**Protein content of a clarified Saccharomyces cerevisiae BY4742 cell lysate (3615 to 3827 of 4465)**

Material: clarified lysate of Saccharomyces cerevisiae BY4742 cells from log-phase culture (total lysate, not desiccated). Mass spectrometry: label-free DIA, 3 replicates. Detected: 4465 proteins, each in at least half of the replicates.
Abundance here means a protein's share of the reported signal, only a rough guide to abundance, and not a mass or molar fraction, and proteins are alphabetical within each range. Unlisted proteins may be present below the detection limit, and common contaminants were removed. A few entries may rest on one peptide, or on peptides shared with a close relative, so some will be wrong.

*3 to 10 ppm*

| symbol | protein name |
| --- | --- |
| AAR2 | A1 cistron-splicing factor AAR2 |
| ACE2 | Metallothionein expression activator |
| AEP1 | ATPase expression protein 1, mitochondrial |
| AHC1 | Protein AHC1 |
| AHC2 | ADA histone acetyltransferase complex component 2 |
| AIM22 | Putative lipoate-protein ligase A |
| AIM23 | Altered inheritance of mitochondria protein 23, mitochondrial |
| APC4 | Anaphase-promoting complex subunit 4 |
| ARE1 | Sterol O-acyltransferase 1 |
| ARG2 | Amino-acid acetyltransferase, mitochondrial |
| ARG3 | Ornithine carbamoyltransferase |
| ARG8 | Acetylornithine aminotransferase, mitochondrial |
| ATF1 | Alcohol O-acetyltransferase 1 |
| ATG17 | Autophagy-related protein 17 |
| ATG29 | Autophagy-related protein 29 |
| ATP16 | ATP synthase subunit delta, mitochondrial |
| AUR1 | Inositol phosphorylceramide synthase catalytic subunit AUR1 |
| AVT4 | Vacuolar amino acid transporter 4 |
| AVT7 | Vacuolar amino acid transporter 7 |
| BAS1 | Myb-like DNA-binding protein BAS1 |
| BCK2 | Protein BCK2 |
| BDH2 | Probable diacetyl reductase [(R)-acetoin forming] 2 |
| BIR1 | Chromosomal passenger complex protein BIR1 |
| BPH1 | Beige protein homolog 1 |
| BSD2 | Metal homeostatis protein BSD2 |
| BUD16 | Putative pyridoxal kinase BUD16 |
| CCW12 | Covalently-linked cell wall protein 12 |
| CDC13 | Cell division control protein 13 |
| CIN4 | GTP-binding protein CIN4 |
| COA3 | Cytochrome c oxidase assembly factor 3, mitochondrial |
| COA4 | Cytochrome oxidase assembly factor 4 |
| COQ4 | Ubiquinone biosynthesis protein COQ4, mitochondrial |
| COS2/COS3/COS1 | Protein COS2 |
| COX14 | Cytochrome c oxidase assembly protein COX14 |
| COX9 | Cytochrome c oxidase subunit 9, mitochondrial |
| CRG1 | Probable S-adenosylmethionine-dependent methyltransferase CRG1 |
| CSE4 | Histone H3-like centromeric protein CSE4 |
| CWC23 | Pre-mRNA-splicing factor CWC23 |
| DBP1 | ATP-dependent RNA helicase DBP1 |
| DCK1 | DOCK-like protein 1 |
| DCN1 | Defective in cullin neddylation protein 1 |
| DNA2 | DNA replication ATP-dependent helicase/nuclease DNA2 |
| DOT1 | Histone-lysine N-methyltransferase, H3 lysine-79 specific |
| DPP1 | Diacylglycerol pyrophosphate phosphatase 1 |
| DSF2 | Protein DSF2 |
| DSS4 | Protein DSS4 |
| EAF7 | Chromatin modification-related protein EAF7 |
| ECM19 | Protein ECM19 |
| ECM9 | Protein ECM9 |
| EGT2 | Protein EGT2 |
| EMA19 | Efficient mitochondria targeting-associated protein 19 |
| EMI1 | Early meiotic induction protein 1 |
| ERV14 | ER-derived vesicles protein ERV14 |
| ESC2 | Protein ESC2 |
| ESC8 | Protein ESC8 |
| ESL1 | EST/SMG-like protein 1 |
| EXG2 | Glucan 1,3-beta-glucosidase 2 |
| FAU1 | 5-formyltetrahydrofolate cyclo-ligase |
| FIN1 | Filament protein FIN1 |
| FMP25 | Protein FMP25, mitochondrial |
| GAA1 | GPI transamidase component GAA1 |
| GFD2 | Good for full DBP5 activity protein 2 |
| GPT2 | Glycerol-3-phosphate O-acyltransferase 2 |
| HAL9 | Halotolerance protein 9 |
| HMG2 | 3-hydroxy-3-methylglutaryl-coenzyme A reductase 2 |
| HMI1 | ATP-dependent DNA helicase HMI1, mitochondrial |
| HMS2 | Probable transcription factor HMS2 |
| HOS1 | Histone deacetylase HOS1 |
| HRD1 | ERAD-associated E3 ubiquitin-protein ligase HRD1 |
| HRT3 | F-box protein HRT3 |
| HSL1 | Probable serine/threonine-protein kinase HSL1 |
| IBA57 | Iron-sulfur cluster assembly factor IBA57, mitochondrial |
| IES5 | Ino eighty subunit 5 |
| IRS4 | Increased rDNA silencing protein 4 |
| ISC1 | Inositol phosphosphingolipids phospholipase C |
| ITR1 | Myo-inositol transporter 1 |
| JJJ3 | Diphthamide biosynthesis protein 4 |
| KEL2 | Kelch repeat-containing protein 2 |
| KKQ8 | Probable serine/threonine-protein kinase KKQ8 |
| LAA2 | Clathrin adapter accessory protein LAA2 |
| LAG1 | Ceramide synthase LAG1 |
| LCB5 | Sphingoid long chain base kinase 5 |
| LPP1 | Lipid phosphate phosphatase 1 |
| LYS14 | Lysine biosynthesis regulatory protein LYS14 |
| MCM16 | Inner kinetochore subunit MCM16 |
| MCY1 | Putative mitochondrial cysteine synthase |
| MDL2 | ATP-dependent permease MDL2, mitochondrial |
| MHF2 | Inner kinetochore subunit MHF2 |
| MIP1 | DNA polymerase gamma |
| MMR1 | Mitochondrial MYO2 receptor-related protein 1 |
| MMT1 | Mitochondrial metal transporter 1 |
| MNL1 | ER degradation-enhancing alpha-mannosidase-like protein 1 |
| MON1 | Vacuolar fusion protein MON1 |
| MRH4 | ATP-dependent RNA helicase MRH4, mitochondrial |
| MRM1 | rRNA methyltransferase 1, mitochondrial |
| MRPL50 | Large ribosomal subunit protein bL9m |
| MRPL51 | Large ribosomal subunit protein mL43 |
| MRX1 | MIOREX complex component 1 |
| MSB4 | GTPase-activating protein MSB4 |
| MSP1 | Outer mitochondrial transmembrane helix translocase |
| MSS4 | Phosphatidylinositol 4-phosphate 5-kinase MSS4 |
| MTC4 | Maintenance of telomere capping protein 4 |
| NCR1 | NPC intracellular sterol transporter 1-related protein 1 |
| NHA1 | Na(+)/H(+) antiporter |
| NHP10 | Non-histone protein 10 |
| NSE1 | Non-structural maintenance of chromosomes element 1 |
| NTC20 | Pre-mRNA-splicing factor NTC20 |
| ODC2 | Mitochondrial 2-oxodicarboxylate carrier 2 |
| OGG1 | N-glycosylase/DNA lyase |
| OM14 | Mitochondrial outer membrane protein OM14 |
| PAC11 | WD repeat-containing protein PAC11 |
| PAD1 | Flavin prenyltransferase PAD1, mitochondrial |
| PET127 | Putative mitochondrial translation system component PET127 |
| PET54 | Protein PET54 |
| PFA3 | Palmitoyltransferase PFA3 |
| PHM8 | Phosphate metabolism protein 8 |
| PIP2 | Peroxisome proliferation transcriptional regulator |
| PLB3 | Lysophospholipase 3 |
| PLC1 | 1-phosphatidylinositol 4,5-bisphosphate phosphodiesterase 1 |
| PRP38 | Pre-mRNA-splicing factor 38 |
| PRP45 | Pre-mRNA-processing protein 45 |
| PRP5 | Pre-mRNA-processing ATP-dependent RNA helicase PRP5 |
| PSF2 | DNA replication complex GINS protein PSF2 |
| PSR2 | Probable phosphatase PSR2 |
| PUN1 | Protein PUN1 |
| QCR10 | Cytochrome b-c1 complex subunit 10, mitochondrial |
| RAD26 | DNA repair and recombination protein RAD26 |
| RAD7 | DNA repair protein RAD7 |
| RIM13 | Calpain-like protease 1 |
| RLM1 | Transcription factor RLM1 |
| RMD1 | Sporulation protein RMD1 |
| RMD5 | E3 ubiquitin-protein ligase RMD5 |
| RNH1 | Ribonuclease H |
| RRG8 | Required for respiratory growth protein 8, mitochondrial |
| SAC3 | Nuclear mRNA export protein SAC3 |
| SAM37 | Sorting assembly machinery 37 kDa subunit |
| SAP4 | SIT4-associating protein SAP4 |
| SAS2 | Histone acetyltransferase SAS2 |
| SAS4 | Something about silencing protein 4 |
| SAW1 | Single-strand annealing weakened protein 1 |
| SCD5 | Protein SCD5 |
| SEC11 | Signal peptidase complex catalytic subunit SEC11 |
| SEC39 | Protein transport protein SEC39 |
| SEC62 | Translocation protein SEC62 |
| SEF1 | Putative transcription factor SEF1 |
| SGF29 | SAGA complex subunit SGF29 |
| SHG1 | COMPASS component SHG1 |
| SIC1 | Protein SIC1 |
| SIR4 | Regulatory protein SIR4 |
| SKO1 | CRE-binding bZIP protein SKO1 |
| SKS1 | Serine/threonine-protein kinase SKS1 |
| SLG1 | Protein SLG1 |
| SLM5 | Asparagine--tRNA ligase, mitochondrial |
| SPO12 | Sporulation-specific protein 12 |
| SSK1 | Osmolarity two-component system protein SSK1 |
| SSY5 | SPS-sensor serine protease component SSY5 |
| SUR2 | Sphingolipid C4-hydroxylase SUR2 |
| SUS1 | SAGA complex subunit SUS1 |
| SWR1 | Helicase SWR1 |
| SWT1 | Transcriptional protein SWT1 |
| TAX4 | Protein TAX4 |
| TAZ1 | Tafazzin |
| TDA11 | Topoisomerase I damage affected protein 11 |
| TEL2 | Telomere length regulation protein TEL2 |
| TFC3 | Transcription factor tau 138 kDa subunit |
| TFC8 | Transcription factor tau 60 kDa subunit |
| TGL4 | Triacylglycerol lipase 4 |
| TGS1 | Trimethylguanosine synthase |
| THI7 | Thiamine transporter |
| THP3 | Protein THP3 |
| TIM21 | Mitochondrial import inner membrane translocase subunit TIM21 |
| TMN3 | Transmembrane 9 superfamily member 3 |
| TOM6 | Mitochondrial import receptor subunit TOM6 |
| TOR1 | Serine/threonine-protein kinase TOR1 |
| TPO4 | Polyamine transporter 4 |
| TRE1 | Uncharacterized protein TRE1 |
| TSC13 | Very-long-chain enoyl-CoA reductase |
| TY1A-ML1 | Transposon Ty1-ML1 Gag polyprotein |
| TY2A-LR1 | Transposon Ty2-LR1 Gag polyprotein |
| TYE7 | Transcription factor TYE7 |
| UAF30 | Upstream activation factor subunit UAF30 |
| UBP9 | Ubiquitin carboxyl-terminal hydrolase 9 |
| UFE1 | Syntaxin UFE1 |
| UMP1 | Proteasome maturation factor UMP1 |
| UPF3 | Nonsense-mediated mRNA decay protein 3 |
| URN1 | Pre-mRNA-splicing factor URN1 |
| VAM3 | Syntaxin VAM3 |
| VAM6 | Vacuolar morphogenesis protein 6 |
| VFA1 | VPS4-associated protein 1 |
| VIK1 | Spindle pole body-associated protein VIK1 |
| VPS68 | Vacuolar protein sorting-associated protein 68 |
| VPS71 | Vacuolar protein sorting-associated protein 71 |
| WHI5 | G1-specific transcriptional repressor WHI5 |
| XDJ1 | DnaJ protein homolog XDJ1 |
| YBR230W-A | Uncharacterized protein YBR230W-A |
| YDL057W | Putative uncharacterized protein YDL057W |
| YDR222W | SVF1-like protein YDR222W |
| YDR286C | Glutaredoxin-like protein YDR286C |
| YEL043W | Uncharacterized protein YEL043W |
| YGL140C | Uncharacterized membrane protein YGL140C |
| YGR127W | Uncharacterized protein YGR127W |
| YHP1 | Homeobox protein YHP1 |
| YJL016W | Uncharacterized protein YJL016W |
| YJL049W | Uncharacterized protein YJL049W |
| YKL100C | Probable intramembrane protease YKL100C |
| YLF2 | Obg-like ATPase homolog |
| YMC2 | Carrier protein YMC2, mitochondrial |
| YNL115C | Uncharacterized vacuolar membrane protein YNL115C |
| YNL165W | Uncharacterized protein YNL165W |
| YNL320W | Uncharacterized membrane protein YNL320W |
| YNR034W-A | Uncharacterized protein YNR034W-A |
| YSP2 | Membrane-anchored lipid-binding protein YSP2 |
| YTA7 | ATPase histone chaperone YTA7 |